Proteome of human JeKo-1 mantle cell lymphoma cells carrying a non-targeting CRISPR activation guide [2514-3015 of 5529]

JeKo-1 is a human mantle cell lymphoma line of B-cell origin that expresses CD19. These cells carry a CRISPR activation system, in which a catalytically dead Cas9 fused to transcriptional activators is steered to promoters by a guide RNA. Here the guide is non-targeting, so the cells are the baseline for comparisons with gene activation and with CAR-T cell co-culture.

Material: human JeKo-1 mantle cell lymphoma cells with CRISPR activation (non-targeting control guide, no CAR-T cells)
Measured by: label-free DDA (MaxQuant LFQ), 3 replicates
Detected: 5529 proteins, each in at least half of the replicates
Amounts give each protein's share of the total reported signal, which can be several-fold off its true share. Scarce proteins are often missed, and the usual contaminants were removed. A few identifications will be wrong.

Rank,Symbol,Name,Amount (ppm)
2514,XPO4,Exportin-4,34
2515,PDXP,Chronophin,34
2516,MRPS5,Small ribosomal subunit protein uS5m,34
2517,SMYD5,Protein-lysine N-trimethyltransferase SMYD5,34
2518,MACF1,"Microtubule-actin cross-linking factor 1, isoforms 1/2/3/4/5",34
2519,ADPRS,ADP-ribosylhydrolase ARH3,34
2520,SCAMP1,Secretory carrier-associated membrane protein 1,34
2521,TRAFD1,TRAF-type zinc finger domain-containing protein 1,34
2522,MAPK3,Mitogen-activated protein kinase 3,34
2523,FANCD2,Fanconi anemia group D2 protein,34
2524,RBX1,E3 ubiquitin-protein ligase RBX1,34
2525,HSPBP1,Hsp70-binding protein 1,34
2526,COQ6,"Ubiquinone biosynthesis monooxygenase COQ6, mitochondrial",34
2527,TRAPPC3,Trafficking protein particle complex subunit 3,34
2528,EHD4,EH domain-containing protein 4,34
2529,COG7,Conserved oligomeric Golgi complex subunit 7,34
2530,SENP3,Sentrin-specific protease 3,34
2531,ARMCX3,Armadillo repeat-containing X-linked protein 3,34
2532,HEBP2,Heme-binding protein 2,34
2533,LAMTOR5,Ragulator complex protein LAMTOR5,34
2534,SETD1A,Histone-lysine N-methyltransferase SETD1A,34
2535,TUBGCP3,Gamma-tubulin complex component 3,34
2536,TAPBP,Tapasin,34
2537,GPD1L,Glycerol-3-phosphate dehydrogenase 1-like protein,34
2538,HIKESHI,Protein Hikeshi,34
2539,MIPEP,Mitochondrial intermediate peptidase,34
2540,FAM50A,Protein FAM50A,34
2541,TCF25,Ribosome quality control complex subunit TCF25,34
2542,MRPS9,Small ribosomal subunit protein uS9m,34
2543,SCAF8,SR-related and CTD-associated factor 8,33
2544,FKBP15,FK506-binding protein 15,33
2545,ACOT9,"Acyl-coenzyme A thioesterase 9, mitochondrial",33
2546,TBC1D15,TBC1 domain family member 15,33
2547,PATL1,Protein PAT1 homolog 1,33
2548,PTCD1,"Pentatricopeptide repeat-containing protein 1, mitochondrial",33
2549,RP2,Protein XRP2,33
2550,PTER,N-acetyltaurine hydrolase,33
2551,TLE3,Transducin-like enhancer protein 3,33
2552,VPS33B,Vacuolar protein sorting-associated protein 33B,33
2553,POLR1E,DNA-directed RNA polymerase I subunit RPA49,33
2554,PPP3R1,Calcineurin subunit B type 1,33
2555,ZNF330,Zinc finger protein 330,33
2556,FAM114A2,Protein FAM114A2,33
2557,CIAO2B,Cytosolic iron-sulfur assembly component 2B,33
2558,SIPA1,Signal-induced proliferation-associated protein 1,33
2559,RBBP9,Serine hydrolase RBBP9,33
2560,TARS2,"Threonine--tRNA ligase, mitochondrial",33
2561,DYNLT1,Dynein light chain Tctex-type 1,33
2562,TUT1,Speckle targeted PIP5K1A-regulated poly(A) polymerase,33
2563,RNF113A,E3 ubiquitin-protein ligase RNF113A,33
2564,PELO,Protein pelota homolog,33
2565,GNS,N-acetylglucosamine-6-sulfatase,33
2566,SNX15,Sorting nexin-15,33
2567,POLR2K,"DNA-directed RNA polymerases I, II, and III subunit RPABC4",33
2568,CCDC6,Coiled-coil domain-containing protein 6,33
2569,IFIT1,Antiviral innate immune response effector IFIT1,33
2570,MAP1A,Microtubule-associated protein 1A,33
2571,MAP4K1,Mitogen-activated protein kinase kinase kinase kinase 1,33
2572,CISD2,CDGSH iron-sulfur domain-containing protein 2,33
2573,IDH3G,"Isocitrate dehydrogenase [NAD] subunit gamma, mitochondrial",33
2574,WDR11,WD repeat-containing protein 11,33
2575,SLC38A2,Sodium-coupled neutral amino acid symporter 2,33
2576,AKAP8,A-kinase anchor protein 8,33
2577,FAF1,FAS-associated factor 1,33
2578,CROCC,Rootletin,32
2579,CD79B,B-cell antigen receptor complex-associated protein beta chain,32
2580,SLC25A19,Mitochondrial thiamine pyrophosphate carrier,32
2581,NUDT9,"ADP-ribose pyrophosphatase, mitochondrial",32
2582,TTI1,TELO2-interacting protein 1 homolog,32
2583,SNAP29,Synaptosomal-associated protein 29,32
2584,CKS2,Cyclin-dependent kinases regulatory subunit 2,32
2585,JMJD6,Bifunctional arginine demethylase and lysyl-hydroxylase JMJD6,32
2586,CHCHD4,Mitochondrial intermembrane space import and assembly protein 40,32
2587,STRN4,Striatin-4,32
2588,MVP,Major vault protein,32
2589,PQBP1,Polyglutamine-binding protein 1,32
2590,UTP3,Something about silencing protein 10,32
2591,PTPN7,Tyrosine-protein phosphatase non-receptor type 7,32
2592,ATP6V1C1,V-type proton ATPase subunit C 1,32
2593,POU2F1/POU2F3,"POU domain, class 2, transcription factor 1",32
2594,GLUL,Glutamine synthetase,32
2595,RABEP2,Rab GTPase-binding effector protein 2,32
2596,MRPL4,Large ribosomal subunit protein uL4m,32
2597,SELENOH,Selenoprotein H,32
2598,RABL6,Rab-like protein 6,32
2599,IMP3,U3 small nucleolar ribonucleoprotein protein IMP3,32
2600,TNFAIP8,Tumor necrosis factor alpha-induced protein 8,32
2601,APOBEC3C,DNA dC->dU-editing enzyme APOBEC-3C,32
2602,MRPL38,Large ribosomal subunit protein mL38,32
2603,HTATIP2,Protein HTATIP2,32
2604,ADPGK,ADP-dependent glucokinase,32
2605,CLPB,Mitochondrial disaggregase,32
2606,COG1,Conserved oligomeric Golgi complex subunit 1,32
2607,AAAS,Aladin,32
2608,MRPS34,Small ribosomal subunit protein mS34,32
2609,MRPL47,Large ribosomal subunit protein uL29m,32
2610,MARK2,Serine/threonine-protein kinase MARK2,32
2611,NOP10,H/ACA ribonucleoprotein complex subunit 3,32
2612,PMS2,Mismatch repair endonuclease PMS2,32
2613,NDUFS5,NADH dehydrogenase [ubiquinone] iron-sulfur protein 5,32
2614,TOMM22,Mitochondrial import receptor subunit TOM22 homolog,32
2615,RRAGC/RRAGD,Ras-related GTP-binding protein C,32
2616,TOR1AIP1,Torsin-1A-interacting protein 1,32
2617,SNAPIN,SNARE-associated protein Snapin,31
2618,GDPGP1,GDP-D-glucose phosphorylase 1,31
2619,ARHGAP30,Rho GTPase-activating protein 30,31
2620,NDRG3,Protein NDRG3,31
2621,MRRF,"Ribosome-recycling factor, mitochondrial",31
2622,PAX5,Paired box protein Pax-5,31
2623,SEC24D,Protein transport protein Sec24D,31
2624,EHMT1,Histone-lysine N-methyltransferase EHMT1,31
2625,MRPL43,Large ribosomal subunit protein mL43,31
2626,YTHDF3,YTH domain-containing family protein 3,31
2627,SCPEP1,Retinoid-inducible serine carboxypeptidase,31
2628,UPF3B,Regulator of nonsense transcripts 3B,31
2629,CWC22,Pre-mRNA-splicing factor CWC22 homolog,31
2630,CFDP1,Craniofacial development protein 1,31
2631,TOMM20,Mitochondrial import receptor subunit TOM20 homolog,31
2632,INTS4,Integrator complex subunit 4,31
2633,SBNO1,Protein strawberry notch homolog 1,31
2634,UTP25,U3 small nucleolar RNA-associated protein 25 homolog,31
2635,METTL16,RNA N(6)-adenosine-methyltransferase METTL16,31
2636,HEATR3,HEAT repeat-containing protein 3,31
2637,MAP1S,Microtubule-associated protein 1S,31
2638,NDUFV2,"NADH dehydrogenase [ubiquinone] flavoprotein 2, mitochondrial",31
2639,NFKBIE,NF-kappa-B inhibitor epsilon,31
2640,RINT1,RAD50-interacting protein 1,31
2641,SUGP2,SURP and G-patch domain-containing protein 2,31
2642,SMARCD1,SWI/SNF-related matrix-associated actin-dependent regulator of chromatin subfamily D member 1,31
2643,CDKN2C,Cyclin-dependent kinase 4 inhibitor C,31
2644,ARHGEF18,Rho guanine nucleotide exchange factor 18,31
2645,RING1,E3 ubiquitin-protein ligase RING1,31
2646,ABHD11,sn-1-specific diacylglycerol lipase ABHD11,31
2647,C11orf68,UPF0696 protein C11orf68,31
2648,ZNRD2,Protein ZNRD2,30
2649,JMJD1C,Probable JmjC domain-containing histone demethylation protein 2C,30
2650,GNL3L,Guanine nucleotide-binding protein-like 3-like protein,30
2651,POLR2J/POLR2J3/POLR2J2,DNA-directed RNA polymerase II subunit RPB11-a,30
2652,SCLY,Selenocysteine lyase,30
2653,SMYD3,Histone-lysine N-methyltransferase SMYD3,30
2654,LPCAT1,Lysophosphatidylcholine acyltransferase 1,30
2655,SURF4,Surfeit locus protein 4,30
2656,WDR48,WD repeat-containing protein 48,30
2657,ISG20,Interferon-stimulated gene 20 kDa protein,30
2658,CCDC9,Coiled-coil domain-containing protein 9,30
2659,VPS41,Vacuolar protein sorting-associated protein 41 homolog,30
2660,BROX,BRO1 domain-containing protein BROX,30
2661,PI4K2A,Phosphatidylinositol 4-kinase type 2-alpha,30
2662,RABEPK,Rab9 effector protein with kelch motifs,30
2663,KYAT3,Kynurenine--oxoglutarate transaminase 3,30
2664,PEX19/DCAF8,Peroxisomal biogenesis factor 19,30
2665,TNFRSF4,Tumor necrosis factor receptor superfamily member 4,30
2666,TTC4,Tetratricopeptide repeat protein 4,30
2667,EIPR1,EARP and GARP complex-interacting protein 1,30
2668,HTRA2,"Serine protease HTRA2, mitochondrial",30
2669,ZMAT2,Zinc finger matrin-type protein 2,30
2670,KDM4B,Lysine-specific demethylase 4B,30
2671,PPM1F,Protein phosphatase 1F,30
2672,RBM33,RNA-binding protein 33,30
2673,AK6,Adenylate kinase isoenzyme 6,30
2674,SHPK,Sedoheptulokinase,30
2675,MRPS18A,Large ribosomal subunit protein mL66,30
2676,MRPL24,Large ribosomal subunit protein uL24m,30
2677,CD53,Leukocyte surface antigen CD53,30
2678,EHMT2,Histone-lysine N-methyltransferase EHMT2,30
2679,POLR1G,DNA-directed RNA polymerase I subunit RPA34,30
2680,DOHH,Deoxyhypusine hydroxylase,30
2681,TRMT2A,tRNA (uracil-5-)-methyltransferase homolog A,30
2682,AP3S1,AP-3 complex subunit sigma-1,30
2683,PALS2,Protein PALS2,30
2684,FAR1,Fatty acyl-CoA reductase 1,30
2685,MRPL19,Large ribosomal subunit protein bL19m,30
2686,NDUFS4,"NADH dehydrogenase [ubiquinone] iron-sulfur protein 4, mitochondrial",30
2687,WDR33,pre-mRNA 3' end processing protein WDR33,30
2688,GET4,Golgi to ER traffic protein 4 homolog,29
2689,GSS,Glutathione synthetase,29
2690,COG3,Conserved oligomeric Golgi complex subunit 3,29
2691,SAP30,Histone deacetylase complex subunit SAP30,29
2692,HMGN4,High mobility group nucleosome-binding domain-containing protein 4,29
2693,MYL3/MYL1,Myosin light chain 3,29
2694,MRPL9,Large ribosomal subunit protein bL9m,29
2695,PIN4,Peptidyl-prolyl cis-trans isomerase NIMA-interacting 4,29
2696,CDC23,Cell division cycle protein 23 homolog,29
2697,WDR70,WD repeat-containing protein 70,29
2698,TCF3,Transcription factor E2-alpha,29
2699,CCZ1B/CCZ1,Vacuolar fusion protein CCZ1 homolog B,29
2700,MRPL22,Large ribosomal subunit protein uL22m,29
2701,DNMBP,Dynamin-binding protein,29
2702,RPL26L1,Ribosomal protein uL24-like,29
2703,HECTD1,E3 ubiquitin-protein ligase HECTD1,29
2704,SFSWAP,"Splicing factor, suppressor of white-apricot homolog",29
2705,DR1,Protein Dr1,29
2706,ORC4,Origin recognition complex subunit 4,29
2707,DPP9,Dipeptidyl peptidase 9,29
2708,ARL2,ADP-ribosylation factor-like protein 2,29
2709,RTN3,Reticulon-3,29
2710,CPSF4,Cleavage and polyadenylation specificity factor subunit 4,29
2711,INTS14,Integrator complex subunit 14,29
2712,POLRMT,"DNA-directed RNA polymerase, mitochondrial",29
2713,TRIM21,E3 ubiquitin-protein ligase TRIM21,29
2714,CDC45,Cell division control protein 45 homolog,29
2715,KIF5A,Kinesin heavy chain isoform 5A,29
2716,EXOC3,Exocyst complex component 3,29
2717,AKAP8L,A-kinase anchor protein 8-like,29
2718,SEC61B,Protein transport protein Sec61 subunit beta,29
2719,POLR1D,DNA-directed RNA polymerases I and III subunit RPAC2,29
2720,CCDC50,Coiled-coil domain-containing protein 50,29
2721,CPVL,Probable serine carboxypeptidase CPVL,29
2722,DCAF7,DDB1- and CUL4-associated factor 7,29
2723,TPMT,Thiopurine S-methyltransferase,29
2724,LSM12,Protein LSM12,29
2725,TICAM2/TMED7,TIR domain-containing adapter molecule 2,29
2726,GCLC,Glutamate--cysteine ligase catalytic subunit,29
2727,EXOC2,Exocyst complex component 2,28
2728,SCML2,Sex comb on midleg-like protein 2,28
2729,SMAP2,Stromal membrane-associated protein 2,28
2730,FKBP11,Peptidyl-prolyl cis-trans isomerase FKBP11,28
2731,BCL2L13,Bcl-2-like protein 13,28
2732,CLEC16A,Protein CLEC16A,28
2733,APIP,Methylthioribulose-1-phosphate dehydratase,28
2734,ATG2A,Autophagy-related protein 2 homolog A,28
2735,MRPS23,Small ribosomal subunit protein mS23,28
2736,DHODH,"Dihydroorotate dehydrogenase (quinone), mitochondrial",28
2737,MAK16,Protein MAK16 homolog,28
2738,MRPS26,Small ribosomal subunit protein mS26,28
2739,RRAS2,Ras-related protein R-Ras2,28
2740,TRAPPC11,Trafficking protein particle complex subunit 11,28
2741,TXNL4A,Thioredoxin-like protein 4A,28
2742,ROCK2,Rho-associated protein kinase 2,28
2743,NADK,NAD kinase,28
2744,BACC1,BPTF-associated chromatin complex component 1,28
2745,CREB1/CREM,Cyclic AMP-responsive element-binding protein 1,28
2746,SCCPDH,Saccharopine dehydrogenase-like oxidoreductase,28
2747,ECH1,"Delta(3,5)-Delta(2,4)-dienoyl-CoA isomerase, mitochondrial",28
2748,FKBP8,Peptidyl-prolyl cis-trans isomerase FKBP8,28
2749,LDAH,Lipid droplet-associated hydrolase,28
2750,ARFIP2,Arfaptin-2,28
2751,CERT1,Ceramide transfer protein,28
2752,SLC25A12,"Electrogenic aspartate/glutamate antiporter SLC25A12, mitochondrial",28
2753,PHPT1,14 kDa phosphohistidine phosphatase,28
2754,ASF1A,Histone chaperone ASF1A,28
2755,DNAJC13,DnaJ homolog subfamily C member 13,27
2756,BDH1,"D-beta-hydroxybutyrate dehydrogenase, mitochondrial",27
2757,HEATR5B,HEAT repeat-containing protein 5B,27
2758,HSD17B11,Estradiol 17-beta-dehydrogenase 11,27
2759,QTRT2,Queuine tRNA-ribosyltransferase accessory subunit 2,27
2760,MIDEAS,Mitotic deacetylase-associated SANT domain protein,27
2761,CSNK1A1,Casein kinase I isoform alpha,27
2762,ADD2,Beta-adducin,27
2763,COA3,"Cytochrome c oxidase assembly factor 3 homolog, mitochondrial",27
2764,ELOA,Elongin-A,27
2765,GINS4,DNA replication complex GINS protein SLD5,27
2766,HGH1,Protein HGH1 homolog,27
2767,SUMF2,Inactive C-alpha-formylglycine-generating enzyme 2,27
2768,GATM,"Glycine amidinotransferase, mitochondrial",27
2769,PPHLN1,Periphilin-1,27
2770,MYO1C,Unconventional myosin-Ic,27
2771,LAGE3,EKC/KEOPS complex subunit LAGE3,27
2772,GPM6A,Neuronal membrane glycoprotein M6-a,27
2773,AFG2B,ATPase family gene 2 protein homolog B,27
2774,VPS28,Vacuolar protein sorting-associated protein 28 homolog,27
2775,TAF6,Transcription initiation factor TFIID subunit 6,27
2776,MGME1,Mitochondrial genome maintenance exonuclease 1,27
2777,S100A1,Protein S100-A1,27
2778,TBC1D24,TBC1 domain family member 24,27
2779,ATP6V0A1,V-type proton ATPase 116 kDa subunit a 1,27
2780,USP24,Ubiquitin carboxyl-terminal hydrolase 24,27
2781,BLOC1S5,Biogenesis of lysosome-related organelles complex 1 subunit 5,27
2782,CHAF1B,Chromatin assembly factor 1 subunit B,27
2783,CCDC137,Coiled-coil domain-containing protein 137,27
2784,RFX5,DNA-binding protein RFX5,27
2785,TFEB,Transcription factor EB,27
2786,RPF1,Ribosome production factor 1,27
2787,CRYZL1,Quinone oxidoreductase-like protein 1,27
2788,QKI,KH domain-containing RNA-binding protein QKI,27
2789,POLR2I,DNA-directed RNA polymerase II subunit RPB9,27
2790,SOAT1,Sterol O-acyltransferase 1,27
2791,PDIA2,Protein disulfide-isomerase A2,27
2792,KIFBP,KIF-binding protein,27
2793,CAMK1D,Calcium/calmodulin-dependent protein kinase type 1D,26
2794,HCCS,Holocytochrome c-type synthase,26
2795,THG1L,Probable tRNA(His) guanylyltransferase,26
2796,MRPL58,Large ribosomal subunit protein mL62,26
2797,RRM2,Ribonucleoside-diphosphate reductase subunit M2,26
2798,LSM4,U6 snRNA-associated Sm-like protein LSm4,26
2799,FADD,FAS-associated death domain protein,26
2800,LSM14A,Protein LSM14 homolog A,26
2801,NUP35,Nucleoporin NUP35,26
2802,ITPK1,Inositol-tetrakisphosphate 1-kinase,26
2803,NDUFAF4,NADH dehydrogenase [ubiquinone] 1 alpha subcomplex assembly factor 4,26
2804,TST,Thiosulfate sulfurtransferase,26
2805,DHX33,ATP-dependent RNA helicase DHX33,26
2806,COG4,Conserved oligomeric Golgi complex subunit 4,26
2807,ARMC6,Armadillo repeat-containing protein 6,26
2808,TRIM56,E3 ubiquitin-protein ligase TRIM56,26
2809,SH3GLB1,Endophilin-B1,26
2810,COPS8,COP9 signalosome complex subunit 8,26
2811,CCDC71L,Coiled-coil domain-containing protein 71L,26
2812,KNTC1,Kinetochore-associated protein 1,26
2813,ARAP1,"Arf-GAP with Rho-GAP domain, ANK repeat and PH domain-containing protein 1",26
2814,ITGA4,Integrin alpha-4,26
2815,ZNF622,Cytoplasmic 60S subunit biogenesis factor ZNF622,26
2816,SUZ12,Polycomb protein SUZ12,26
2817,TXNRD2,"Thioredoxin reductase 2, mitochondrial",26
2818,MRPS6,Small ribosomal subunit protein bS6m,26
2819,MAIP1,"m-AAA protease-interacting protein 1, mitochondrial",26
2820,TPRKB,EKC/KEOPS complex subunit TPRKB,26
2821,FTH1,Ferritin heavy chain,26
2822,CSRP1,Cysteine and glycine-rich protein 1,26
2823,GMFG,Glia maturation factor gamma,26
2824,SAP130,Histone deacetylase complex subunit SAP130,26
2825,UBL5,Ubiquitin-like protein 5,26
2826,YJU2,Splicing factor YJU2,26
2827,CASP6,Caspase-6,26
2828,VAV2,Guanine nucleotide exchange factor VAV2,26
2829,CLP1,Polyribonucleotide 5'-hydroxyl-kinase Clp1,26
2830,PHAX,Phosphorylated adapter RNA export protein,26
2831,LARP4B,La-related protein 4B,26
2832,UNK,RING finger protein unkempt homolog,26
2833,LSM1,U6 snRNA-associated Sm-like protein LSm1,26
2834,AAMP,Angio-associated migratory cell protein,26
2835,EML2,Echinoderm microtubule-associated protein-like 2,26
2836,RMDN3,Regulator of microtubule dynamics protein 3,26
2837,TIFA,TRAF-interacting protein with FHA domain-containing protein A,26
2838,GUK1,Guanylate kinase,26
2839,USP4,Ubiquitin carboxyl-terminal hydrolase 4,26
2840,MRPL45,Large ribosomal subunit protein mL45,26
2841,RBM42,RNA-binding protein 42,25
2842,MRPL10,Large ribosomal subunit protein uL10m,25
2843,TAF5,Transcription initiation factor TFIID subunit 5,25
2844,LCLAT1,Lysocardiolipin acyltransferase 1,25
2845,POLE3,DNA polymerase epsilon subunit 3,25
2846,MTA3,Metastasis-associated protein MTA3,25
2847,BTF3L4,Transcription factor BTF3 homolog 4,25
2848,CPOX,"Oxygen-dependent coproporphyrinogen-III oxidase, mitochondrial",25
2849,CHEK1,Serine/threonine-protein kinase Chk1,25
2850,CIP2A,Protein CIP2A,25
2851,PGGT1B,Geranylgeranyl transferase type-1 subunit beta,25
2852,SRA1,Steroid receptor RNA activator 1,25
2853,STAT5B,Signal transducer and activator of transcription 5B,25
2854,BRK1,Protein BRICK1,25
2855,TKFC,Triokinase/FMN cyclase,25
2856,NSMCE3,Non-structural maintenance of chromosomes element 3 homolog,25
2857,ANAPC1,Anaphase-promoting complex subunit 1,25
2858,ZNF280C,Zinc finger protein 280C,25
2859,SARS2,"Serine--tRNA ligase, mitochondrial",25
2860,MTMR12,Myotubularin-related protein 12,25
2861,INTS5,Integrator complex subunit 5,25
2862,CYBA,Cytochrome b-245 light chain,25
2863,SYNE1,Nesprin-1,25
2864,ABRAXAS2,BRISC complex subunit Abraxas 2,25
2865,VPS39,Vam6/Vps39-like protein,25
2866,DUSP3,Dual specificity protein phosphatase 3,25
2867,MRPL2,Large ribosomal subunit protein uL2m,25
2868,INPPL1,"Phosphatidylinositol 3,4,5-trisphosphate 5-phosphatase 2",25
2869,EZH2,Histone-lysine N-methyltransferase EZH2,25
2870,ZGPAT,Zinc finger CCCH-type with G patch domain-containing protein,25
2871,CHD8,Chromodomain-helicase-DNA-binding protein 8,25
2872,GALE,UDP-glucose 4-epimerase,25
2873,CDK2AP1/CDK2AP2,Cyclin-dependent kinase 2-associated protein 1,25
2874,TMCO1,Calcium load-activated calcium channel,25
2875,TRIP10,Cdc42-interacting protein 4,25
2876,PDPK1/PDPK2P,3-phosphoinositide-dependent protein kinase 1,25
2877,OAS3,2'-5'-oligoadenylate synthase 3,25
2878,GTF2B,Transcription initiation factor IIB,25
2879,LYRM7,Complex III assembly factor LYRM7,25
2880,ICAM3,Intercellular adhesion molecule 3,25
2881,NKAP,NF-kappa-B-activating protein,25
2882,UBE2Q1,Ubiquitin-conjugating enzyme E2 Q1,25
2883,TRIM32,E3 ubiquitin-protein ligase TRIM32,25
2884,TTF2,Transcription termination factor 2,24
2885,CCNT1,Cyclin-T1,24
2886,INTS7,Integrator complex subunit 7,24
2887,WIPI2,WD repeat domain phosphoinositide-interacting protein 2,24
2888,FPGS,"Folylpolyglutamate synthase, mitochondrial",24
2889,IER3IP1,Immediate early response 3-interacting protein 1,24
2890,TXN2,"Thioredoxin, mitochondrial",24
2891,CTU1,Cytoplasmic tRNA 2-thiolation protein 1,24
2892,MMTAG2,Multiple myeloma tumor-associated protein 2,24
2893,PLEKHG1,Pleckstrin homology domain-containing family G member 1,24
2894,KIFC1,Kinesin-like protein KIFC1,24
2895,ORC5,Origin recognition complex subunit 5,24
2896,BRD2,Bromodomain-containing protein 2,24
2897,MPHOSPH6,M-phase phosphoprotein 6,24
2898,MRPS11,Small ribosomal subunit protein uS11m,24
2899,FXR2,RNA-binding protein FXR2,24
2900,CDC123,Translation initiation factor eIF2 assembly protein,24
2901,PPCS,Phosphopantothenate--cysteine ligase,24
2902,POLR3C,DNA-directed RNA polymerase III subunit RPC3,24
2903,MEMO1,Protein MEMO1,24
2904,VIRMA,Protein virilizer homolog,24
2905,PREX1,"Phosphatidylinositol 3,4,5-trisphosphate-dependent Rac exchanger 1 protein",24
2906,BAG5,BAG family molecular chaperone regulator 5,24
2907,TBCC,Tubulin-specific chaperone C,24
2908,PDLIM7,PDZ and LIM domain protein 7,24
2909,PDCD2L,Programmed cell death protein 2-like,24
2910,PRAG1,Inactive tyrosine-protein kinase PRAG1,24
2911,FRYL,Protein furry homolog-like,24
2912,PRKCD,Protein kinase C delta type,24
2913,TXLNA,Alpha-taxilin,24
2914,SIRT1,NAD-dependent protein deacetylase sirtuin-1,24
2915,ZC3H7A,Zinc finger CCCH domain-containing protein 7A,24
2916,PURB,Transcriptional regulator protein Pur-beta,24
2917,EARS2,"Nondiscriminating glutamyl-tRNA synthetase EARS2, mitochondrial",24
2918,POLR2D,DNA-directed RNA polymerase II subunit RPB4,24
2919,RBM15B,Putative RNA-binding protein 15B,24
2920,FLAD1,FAD synthase,24
2921,COMMD8,COMM domain-containing protein 8,24
2922,GOLGA6L9/GOLGA6L10/GOLGA6L4,Golgin subfamily A member 6-like protein 9,24
2923,CBR3,Carbonyl reductase [NADPH] 3,24
2924,PIP4K2A,Phosphatidylinositol 5-phosphate 4-kinase type-2 alpha,24
2925,FADS2,Acyl-CoA 6-desaturase,24
2926,EBP,"3-beta-hydroxysteroid-Delta(8),Delta(7)-isomerase",24
2927,ENY2,Transcription and mRNA export factor ENY2,24
2928,ZCCHC3,Zinc finger CCHC domain-containing protein 3,24
2929,ABCD3,ATP-binding cassette sub-family D member 3,24
2930,TSC22D4,TSC22 domain family protein 4,24
2931,MOV10,Helicase MOV-10,24
2932,TYMS,Thymidylate synthase,24
2933,LAMTOR2,Ragulator complex protein LAMTOR2,24
2934,NFU1,"NFU1 iron-sulfur cluster scaffold homolog, mitochondrial",23
2935,DDX11/DDX11L8,ATP-dependent DNA helicase DDX11,23
2936,DHX8,ATP-dependent RNA helicase DHX8,23
2937,ATXN3,Ataxin-3,23
2938,MRPL16,Large ribosomal subunit protein uL16m,23
2939,TMX3,Protein disulfide-isomerase TMX3,23
2940,AKAP13,A-kinase anchor protein 13,23
2941,TAF10,Transcription initiation factor TFIID subunit 10,23
2942,NCAPG2,Condensin-2 complex subunit G2,23
2943,CARD11,Caspase recruitment domain-containing protein 11,23
2944,CCNK,Cyclin-K,23
2945,MORC2,ATPase MORC2,23
2946,HVCN1,Voltage-gated hydrogen channel 1,23
2947,CEP131,Centrosomal protein of 131 kDa,23
2948,EXOC8,Exocyst complex component 8,23
2949,GEMIN6,Gem-associated protein 6,23
2950,JADE3,Protein Jade-3,23
2951,NUP58,Nucleoporin p58/p45,23
2952,GOLGA2,Golgin subfamily A member 2,23
2953,TMEM214,Transmembrane protein 214,23
2954,COMMD4,COMM domain-containing protein 4,23
2955,STXBP3,Syntaxin-binding protein 3,23
2956,ADAM10,Disintegrin and metalloproteinase domain-containing protein 10,23
2957,AURKB,Aurora kinase B,23
2958,ATG4B,Cysteine protease ATG4B,23
2959,HSD17B8,(3R)-3-hydroxyacyl-CoA dehydrogenase,23
2960,RASA1,Ras GTPase-activating protein 1,23
2961,PPP4R3B,Serine/threonine-protein phosphatase 4 regulatory subunit 3B,23
2962,AGL,Glycogen debranching enzyme,23
2963,SCARB2,Lysosome membrane protein 2,23
2964,NSUN6,tRNA (cytosine(72)-C(5))-methyltransferase NSUN6,23
2965,ARF6,ADP-ribosylation factor 6,23
2966,NDUFB9,NADH dehydrogenase [ubiquinone] 1 beta subcomplex subunit 9,23
2967,PDXDC1,Pyridoxal-dependent decarboxylase domain-containing protein 1,23
2968,NCAPD3,Condensin-2 complex subunit D3,23
2969,FHL1,Four and a half LIM domains protein 1,23
2970,DDX31,ATP-dependent DNA helicase DDX31,23
2971,GOLGB1,Golgin subfamily B member 1,23
2972,ARHGAP35,Rho GTPase-activating protein 35,23
2973,HLA-DPB1,"HLA class II histocompatibility antigen, DP beta 1 chain",23
2974,C11orf54,Ester hydrolase C11orf54,22
2975,CNOT2,CCR4-NOT transcription complex subunit 2,22
2976,FAM91A1,Protein FAM91A1,22
2977,MDC1,Mediator of DNA damage checkpoint protein 1,22
2978,KNOP1,Lysine-rich nucleolar protein 1,22
2979,DBR1,Lariat debranching enzyme,22
2980,TNS3,Tensin-3,22
2981,DNAJC17,DnaJ homolog subfamily C member 17,22
2982,SH3KBP1,SH3 domain-containing kinase-binding protein 1,22
2983,PPP1CC,Serine/threonine-protein phosphatase PP1-gamma catalytic subunit,22
2984,MCAT,"Malonyl-CoA-acyl carrier protein transacylase, mitochondrial",22
2985,PRXL2A,Peroxiredoxin-like 2A,22
2986,HUS1,Checkpoint protein HUS1,22
2987,ACAP1,"Arf-GAP with coiled-coil, ANK repeat and PH domain-containing protein 1",22
2988,NDUFA12,NADH dehydrogenase [ubiquinone] 1 alpha subcomplex subunit 12,22
2989,NDUFB11,"NADH dehydrogenase [ubiquinone] 1 beta subcomplex subunit 11, mitochondrial",22
2990,MITD1,MIT domain-containing protein 1,22
2991,DCUN1D1,DCN1-like protein 1,22
2992,RBM5,RNA-binding protein 5,22
2993,MTCH1,Mitochondrial carrier homolog 1,22
2994,MCRIP1,Mapk-regulated corepressor-interacting protein 1,22
2995,MRPS31,Small ribosomal subunit protein mS31,22
2996,SLFN5,Schlafen family member 5,22
2997,TSSC4,U5 small nuclear ribonucleoprotein TSSC4,22
2998,TRAF2,TNF receptor-associated factor 2,22
2999,QRICH1,Transcriptional regulator QRICH1,22
3000,NHEJ1,Non-homologous end-joining factor 1,22
3001,MRPS35,Small ribosomal subunit protein mS35,22
3002,OSBPL11,Oxysterol-binding protein-related protein 11,22
3003,OS9,Protein OS-9,22
3004,THUMPD3,tRNA (guanine(6)-N(2))-methyltransferase THUMP3,22
3005,YEATS4,YEATS domain-containing protein 4,22
3006,KLC2,Kinesin light chain 2,22
3007,STX17,Syntaxin-17,22
3008,RBPJ,Recombining binding protein suppressor of hairless,22
3009,RIMOC1,RAB7A-interacting MON1-CCZ1 complex subunit 1,22
3010,MRM1,"rRNA methyltransferase 1, mitochondrial",22
3011,DCP1B,mRNA-decapping enzyme 1B,22
3012,FAIM,Fas apoptotic inhibitory molecule 1,22
3013,MYH14,Myosin-14,22
3014,EXOC7,Exocyst complex component 7,22
3015,PUDP,Pseudouridine-5'-phosphatase,22